## Ribonuclease P/MRP subunit p38 (RPP38) in Chlorocebus sabaeus [A0A0D9SCH8]

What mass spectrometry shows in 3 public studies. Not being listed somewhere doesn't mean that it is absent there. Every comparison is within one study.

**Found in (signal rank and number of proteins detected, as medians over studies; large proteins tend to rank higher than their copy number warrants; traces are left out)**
• Vero E6 cells (Chlorocebus sabaeus with Severe acute respiratory syndrome coronavirus 2)  no. 1900 of 4300 (2 studies, 1500 to 2300)
• Vero E6 cells  no. 2500 of 6100 (1 study)
• COS-7 cells  no. 3800 of 7900 (1 study)